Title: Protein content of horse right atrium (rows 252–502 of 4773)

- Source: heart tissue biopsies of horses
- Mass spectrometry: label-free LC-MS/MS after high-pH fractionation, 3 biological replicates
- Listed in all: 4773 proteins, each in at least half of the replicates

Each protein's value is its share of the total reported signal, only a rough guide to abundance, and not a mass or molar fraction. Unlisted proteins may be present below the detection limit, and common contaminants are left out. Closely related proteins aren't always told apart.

PDZ and LIM domain 1 (PDLIM1): 0.094%; group-specific component (vitamin D binding protein) (GC): 0.094%; stress-induced phosphoprotein 1 (STIP1): 0.093%; NADH dehydrogenase (ubiquinone) 1 beta subcomplex, 9, 22kDa (NDUFB9): 0.093%; heat shock protein, alpha-crystallin-related, B6 (HSPB6): 0.093%; Uncharacterized protein (ENSECAG00000023406): 0.093%; adenylate kinase 3 (AK3): 0.091%; D-dopachrome tautomerase (ENSECAG00000021086): 0.09%; cofilin 1 (non-muscle) (CFL1): 0.089%; prohibitin (PHB): 0.089%; WD repeat domain 1 (WDR1): 0.089%; glyoxalase I (GLO1): 0.089%; Succinyl-CoA:3-ketoacid-coenzyme A transferase (OXCT1): 0.089%.
ATP synthase, H+ transporting, mitochondrial Fo complex, subunit F6 (ATP5J): 0.087%; cytochrome c oxidase subunit VIa polypeptide 2 (COX6A2): 0.086%; glutathione S-transferase alpha 4 (GSTA4): 0.086%; NADH dehydrogenase (ubiquinone) Fe-S protein 8, 23kDa (NADH-coenzyme Q reductase) (NDUFS8): 0.085%; Rho GDP dissociation inhibitor (GDI) alpha (ARHGDIA): 0.083%; protein-L-isoaspartate (D-aspartate) O-methyltransferase (PCMT1): 0.083%; inter-alpha-trypsin inhibitor heavy chain 1 (ITIH1): 0.082%; cytochrome b5 reductase 3 (CYB5R3): 0.082%; Uncharacterized protein (AOX1): 0.082%; protein phosphatase 2, regulatory subunit A, alpha (PPP2R1A): 0.081%; A kinase (PRKA) anchor protein 12 (AKAP12): 0.081%; apolipoprotein A-II (APOA2): 0.08%; glycerol-3-phosphate dehydrogenase 1 (soluble) (GPD1): 0.08%.
Uncharacterized protein (ENSECAG00000004973): 0.079%; dehydrogenase/reductase (SDR family) member 11 (DHRS11): 0.079%; prolyl 4-hydroxylase, beta polypeptide (P4HB): 0.078%; receptor accessory protein 5 (REEP5): 0.078%; chaperonin containing TCP1, subunit 3 (gamma) (CCT3): 0.078%; 3-hydroxybutyrate dehydrogenase, type 1 (BDH1): 0.077%; Uncharacterized protein (ENSECAG00000010039): 0.077%; NADH dehydrogenase (ubiquinone) 1 alpha subcomplex, 12 (NDUFA12): 0.077%; creatine kinase, brain (CKB): 0.077%; aldehyde dehydrogenase 9 family, member A1 (ALDH9A1): 0.076%; coiled-coil-helix-coiled-coil-helix domain containing 3 (CHCHD3): 0.076%; carbonic anhydrase II (CA2): 0.076%; adenylate kinase 4 (AK4): 0.076%.
histone cluster 1, H1c (HIST1H1C): 0.076%; annexin A7 (ANXA7): 0.076%; four and a half LIM domains 1 (FHL1): 0.075%; Equus caballus eukaryotic translation elongation factor 1 alpha 1 (EEF1A1), mRNA. (EEF1A1): 0.074%; acyl-CoA synthetase short-chain family member 1 (ACSS1): 0.074%; T-complex protein 1 subunit epsilon-like protein (CCT5): 0.074%; Uncharacterized protein (ENSECAG00000016673): 0.074%; Equus caballus eukaryotic translation elongation factor 1 gamma (EEF1G), mRNA. (EEF1G): 0.074%; complement component 1, q subcomponent binding protein (C1QBP): 0.073%; AFG3-like AAA ATPase 2 (AFG3L2): 0.073%; tensin 1 (TNS1): 0.073%; 5-aminoimidazole-4-carboxamide ribonucleotide formyltransferase/IMP cyclohydrolase (ATIC): 0.072%; muscular LMNA-interacting protein (MLIP): 0.072%.
calreticulin (CALR): 0.071%; tubulin, beta 4A class IVa (TUBB4A): 0.071%; NADH dehydrogenase (ubiquinone) Fe-S protein 4, 18kDa (NADH-coenzyme Q reductase) (NDUFS4): 0.071%; hydroxysteroid dehydrogenase like 2 (HSDL2): 0.07%; glycerol-3-phosphate dehydrogenase 1-like (GPD1L): 0.07%; Equus caballus monoamine oxidase B (MAOB), mRNA. (MAOB): 0.07%; plectin (PLEC): 0.07%; aconitase 1, soluble (ACO1): 0.069%; carbonic anhydrase I (CA1): 0.069%; transglutaminase 2 (TGM2): 0.068%; aldehyde dehydrogenase 4 family, member A1 (ALDH4A1): 0.068%; lon peptidase 1, mitochondrial (LONP1): 0.068%; cardiomyopathy associated 5 (CMYA5): 0.067%.
protein kinase, cAMP-dependent, catalytic, beta (PRKACB): 0.067%; Equus caballus heat shock protein 90kDa alpha (cytosolic), class B member 1 (HSP90AB1), mRNA. (HSP90AB1): 0.067%; fermitin family member 2 (FERMT2): 0.067%; NADH dehydrogenase (ubiquinone) 1 alpha subcomplex, 2, 8kDa (NDUFA2): 0.067%; citrate lyase beta like (CLYBL): 0.067%; Adenosylhomocysteinase (ENSECAG00000020551): 0.067%; chaperonin containing TCP1, subunit 6A (zeta 1) (CCT6A): 0.067%; NADH dehydrogenase (ubiquinone) Fe-S protein 6, 13kDa (NADH-coenzyme Q reductase) (NDUFS6): 0.066%; Hsc70-interacting protein-like protein (ST13): 0.066%; chaperonin containing TCP1, subunit 2 (beta) (CCT2): 0.066%; NADH dehydrogenase (ubiquinone) Fe-S protein 7, 20kDa (NADH-coenzyme Q reductase) (NDUFS7): 0.065%; methylenetetrahydrofolate dehydrogenase (NADP+ dependent) 1, methenyltetrahydrofolate cyclohydrolase, formyltetrahydrofolate synthetase (MTHFD1): 0.065%; esterase D (ESD): 0.065%.
diazepam binding inhibitor (GABA receptor modulator, acyl-CoA binding protein) (DBI): 0.065%; troponin I type 3 (cardiac) (TNNI3): 0.065%; NDRG family member 2 (NDRG2): 0.064%; leucine-rich pentatricopeptide repeat containing (LRPPRC): 0.064%; annexin A3 (ANXA3): 0.064%; kinectin 1 (kinesin receptor) (KTN1): 0.064%; nipsnap homolog 3B (C. elegans) (NIPSNAP3B): 0.064%; chaperonin containing TCP1, subunit 4 (delta) (CCT4): 0.064%; ankyrin 3, node of Ranvier (ankyrin G) (ANK3): 0.063%; malic enzyme 3, NADP(+)-dependent, mitochondrial (ME3): 0.063%; T-complex protein 1 subunit alpha (TCP1): 0.063%; cofilin 2 (muscle) (CFL2): 0.063%; erythrocyte membrane protein band 4.1-like 2 (EPB41L2): 0.063%.
inter-alpha-trypsin inhibitor heavy chain 2 (ITIH2): 0.063%; gelsolin (GSN): 0.063%; isoleucyl-tRNA synthetase 2, mitochondrial (IARS2): 0.062%; fatty acid binding protein 4, adipocyte (FABP4): 0.062%; programmed cell death 6 interacting protein (PDCD6IP): 0.062%; Equus caballus high mobility group box 1 (HMGB1), mRNA. (HMGB1): 0.061%; phosphogluconate dehydrogenase (PGD): 0.061%; tyrosine 3-monooxygenase/tryptophan 5-monooxygenase activation protein, beta (YWHAB): 0.061%; Equus caballus thioredoxin (TXN), mRNA. (TXN): 0.061%; acyl-CoA synthetase family member 2 (ACSF2): 0.061%; S100 calcium binding protein A1 (S100A1): 0.061%; hemopexin (HPX): 0.061%; Uncharacterized protein (C4A): 0.06%.
Histone H4 (ENSECAG00000007886): 0.06%; adiponectin, C1Q and collagen domain containing (ADIPOQ): 0.06%; SAMM50 sorting and assembly machinery component (SAMM50): 0.059%; laminin, alpha 2 (LAMA2): 0.059%; SET and MYND domain containing 1 (SMYD1): 0.059%; CDGSH iron sulfur domain-containing protein-like protein (CISD1): 0.058%; Amine oxidase (ENSECAG00000008739): 0.058%; Uncharacterized protein (CFB): 0.058%; IQ motif containing GTPase activating protein 1 (IQGAP1): 0.058%; Carbonic anhydrase 3 (CA3): 0.058%; fetuin B (FETUB): 0.058%; collagen, type VI, alpha 1 (COL6A1): 0.058%; Equus caballus glucan (1,4-alpha-), branching enzyme 1 (GBE1), mRNA. (GBE1): 0.057%.
erythrocyte membrane protein band 4.1-like 3 (EPB41L3): 0.057%; heterogeneous nuclear ribonucleoprotein K (HNRNPK): 0.057%; Uncharacterized protein (PRKAR1A): 0.057%; apolipoprotein A-IV (APOA4): 0.057%; NADH dehydrogenase (ubiquinone) 1 beta subcomplex, 5, 16kDa (NDUFB5): 0.056%; collagen, type VI, alpha 2 (COL6A2): 0.056%; Uncharacterized protein (IGKC): 0.055%; heat shock 27kDa protein family, member 7 (cardiovascular) (HSPB7): 0.055%; leucine zipper-EF-hand containing transmembrane protein 1 (LETM1): 0.055%; utrophin (UTRN): 0.055%; mitochondrial ribosomal protein S36 (MRPS36): 0.055%; talin 2 (TLN2): 0.055%; troponin T type 2 (cardiac) (TNNT2): 0.054%.
Uncharacterized protein (ACTG1): 0.054%; Equus caballus thymosin beta 4, X-linked (TMSB4X), mRNA. (TMSB4X): 0.053%; Equus caballus solute carrier family 4, anion exchanger, member 1 (erythrocyte membrane protein band 3, Diego blood group) (SLC4A1), mRNA. (SLC4A1): 0.053%; Uncharacterized protein (ENSECAG00000014197): 0.053%; Uncharacterized protein (PTGR2): 0.053%; unc-45 homolog B (C. elegans) (UNC45B): 0.053%; chloride intracellular channel 4 (CLIC4): 0.053%; fatty acid binding protein 5 (psoriasis-associated) (FABP5): 0.053%; prostaglandin E synthase 2 (PTGES2): 0.053%; Uncharacterized protein (ENSECAG00000015109): 0.053%; Obg-like ATPase 1 (OLA1): 0.053%; Uncharacterized protein (ENSECAG00000024946): 0.052%; immunoglobulin heavy constant mu (IGHM): 0.052%.
NADH dehydrogenase (ubiquinone) 1 alpha subcomplex, 3, 9kDa (NDUFA3): 0.052%; coenzyme Q6 monooxygenase (COQ6): 0.051%; adenylate kinase 1 (AK1): 0.051%; Uncharacterized protein (ENSECAG00000022694): 0.051%; EH-domain containing 4 (EHD4): 0.051%; transaldolase 1 (TALDO1): 0.051%; tyrosine 3-monooxygenase/tryptophan 5-monooxygenase activation protein, eta (YWHAH): 0.05%; Equus caballus thioredoxin reductase 1 (TXNRD1), mRNA. (TXNRD1): 0.05%; ubiquitin-conjugating enzyme E2N (UBE2N): 0.05%; NSFL1 (p97) cofactor (p47) (NSFL1C): 0.05%; Uncharacterized protein (LAMC1): 0.049%; CAP-GLY domain containing linker protein 1 (CLIP1): 0.049%; 60S ribosomal protein L6 (ENSECAG00000017514): 0.049%.
chaperonin containing TCP1, subunit 7 (eta) (CCT7): 0.049%; NDUFA4, mitochondrial complex associated (NDUFA4): 0.049%; apolipoprotein A-I binding protein (NAXE): 0.049%; integrin, beta 1 (fibronectin receptor, beta polypeptide, antigen CD29 includes MDF2, MSK12) (ITGB1): 0.048%; dynamin 1-like (DNM1L): 0.048%; NADH dehydrogenase (ubiquinone) Fe-S protein 5, 15kDa (NADH-coenzyme Q reductase) (NDUFS5): 0.048%; isochorismatase domain containing 2 (ISOC2): 0.048%; pyrophosphatase (inorganic) 2 (PPA2): 0.048%; ATPase, Na+/K+ transporting, beta 1 polypeptide (ATP1B1): 0.047%; nebulin-related anchoring protein (NRAP): 0.047%; eukaryotic translation elongation factor 1 delta (guanine nucleotide exchange protein) (EEF1D): 0.047%; transgelin 2 (TAGLN2): 0.047%; phosphoglycerate mutase family member 4 (PGAM4): 0.047%.
macrophage migration inhibitory factor (glycosylation-inhibiting factor) (MIF): 0.047%; ribosomal protein S3A (RPS3A): 0.046%; troponin C type 1 (slow) (TNNC1): 0.046%; histidine triad nucleotide binding protein 2 (HINT2): 0.046%; glutathione S-transferase omega 1 (GSTO1): 0.046%; Uncharacterized protein (ENSECAG00000013915): 0.046%; protein phosphatase 1, regulatory subunit 3A (PPP1R3A): 0.046%; aspartyl aminopeptidase (DNPEP): 0.045%; ribosomal protein L4 (RPL4): 0.045%; Uncharacterized protein (EIF5A): 0.045%; dysferlin (DYSF): 0.045%; Equus caballus xin actin-binding repeat containing 1 (XIRP1), mRNA. (XIRP1): 0.044%; septin 2 ("SEPT2"): 0.044%.
dystroglycan 1 (dystrophin-associated glycoprotein 1) (DAG1): 0.044%; integrin-linked kinase (ILK): 0.044%; NHL repeat containing 2 (NHLRC2): 0.044%; CNDP dipeptidase 2 (metallopeptidase M20 family) (CNDP2): 0.044%; apolipoprotein O-like (APOOL): 0.044%; family with sequence similarity 129, member A (FAM129A): 0.044%; heat shock 70kDa protein 4 (HSPA4): 0.044%; coagulation factor II (thrombin) (F2): 0.044%; kinesin family member 5B (KIF5B): 0.044%; septin 7 (SEPT7L): 0.043%; glutathione S-transferase mu 3 (brain) (GSTM3): 0.043%; desmoplakin (DSP): 0.043%; Equus caballus protein kinase, AMP-activated, beta 2 non-catalytic subunit (PRKAB2), mRNA. (PRKAB2): 0.043%.
ubiquitin carboxyl-terminal esterase L3 (ubiquitin thiolesterase) (UCHL3): 0.043%; Leukocyte elastase inhibitor (SERPINB1): 0.043%; cat eye syndrome chromosome region, candidate 5 (HDHD5): 0.042%; ribosomal protein S27a (RPS27A): 0.042%; calpain 1, (mu/I) large subunit (CAPN1): 0.042%; integrin, alpha 7 (ITGA7): 0.042%; proteasome (prosome, macropain) 26S subunit, non-ATPase, 2 (PSMD2): 0.042%; pyrophosphatase (inorganic) 1 (PPA1): 0.042%; enoyl-CoA delta isomerase 1 (ECI1): 0.042%; Uncharacterized protein (ENSECAG00000019269): 0.042%; Uncharacterized protein (RPL7): 0.042%; glycogenin 1 (GYG1): 0.042%; laminin, beta 2 (laminin S) (LAMB2): 0.041%.
BCL2-like 13 (apoptosis facilitator) (BCL2L13): 0.041%; Uncharacterized protein (ENSECAG00000001810): 0.041%; haloacid dehalogenase-like hydrolase domain containing 2 (HDHD2): 0.041%; eukaryotic translation initiation factor 4A2 (EIF4A2): 0.041%; enoyl CoA hydratase domain containing 2 (ECHDC2): 0.041%; ribosomal protein S9 (RPS9): 0.041%; dimethylarginine dimethylaminohydrolase 1 (DDAH1): 0.041%; OCIA domain containing 1 (OCIAD1): 0.041%; leukotriene A4 hydrolase (LTA4H): 0.041%; Glyoxalase domain-containing protein 4-like protein (GLOD4): 0.041%; periostin, osteoblast specific factor (POSTN): 0.041%; histone cluster 1, H2be (HIST1H2BI): 0.041%; carnitine palmitoyltransferase 1B (muscle) (CPT1B): 0.041%.
myosin, light chain 3, alkali (MYL3): 0.041%; proteasome (prosome, macropain) 26S subunit, ATPase, 4 (PSMC4): 0.04%; glutamyl-prolyl-tRNA synthetase (EPRS): 0.04%; 40S ribosomal protein SA-like protein (RPSA): 0.04%; sorbin and SH3 domain containing 1 (SORBS1): 0.04%; Uncharacterized protein (ENSECAG00000005220): 0.04%; plastin 3 (PLS3): 0.04%; ezrin (EZR): 0.04%; ATPase, Na+/K+ transporting, alpha 2 polypeptide (ATP1A2): 0.04%; ADP-ribosyltransferase 3 (ART3): 0.04%; acyl-CoA synthetase medium-chain family member 5 (ACSM5): 0.04%; tumor protein, translationally-controlled 1 (TPT1): 0.04%; tight junction protein 1 (TJP1): 0.04%.
S-methyl-5-thioadenosine phosphorylase (ENSECAG00000014339): 0.04%; histidine rich calcium binding protein (HRC): 0.04%; adenosine kinase (ADK): 0.039%; glucosidase, alpha (GANAB): 0.039%; transforming growth factor, beta-induced, 68kDa (TGFBI): 0.039%; protein kinase C and casein kinase substrate in neurons 3 (PACSIN3): 0.039%; proteasome (prosome, macropain) 26S subunit, non-ATPase, 11 (PSMD11): 0.039%; acyl-CoA thioesterase 13 (ACOT13): 0.039%; dihydrolipoamide branched chain transacylase E2 (DBT): 0.039%; Uncharacterized protein (ENSECAG00000019352): 0.039%; phosphofructokinase, platelet (PFKP): 0.039%; phosphoribosylaminoimidazole carboxylase, phosphoribosylaminoimidazole succinocarboxamide synthetase (PAICS): 0.039%; adenylosuccinate synthase like 1 (ADSSL1): 0.038%.
ubiquitin specific peptidase 5 (isopeptidase T) (USP5): 0.038%; glycerol-3-phosphate dehydrogenase 2 (mitochondrial) (GPD2): 0.038%; Equus caballus glycogen synthase 1 (muscle) (GYS1), mRNA. (GYS1): 0.038%; acyl-CoA dehydrogenase family, member 10 (ACAD10): 0.038%.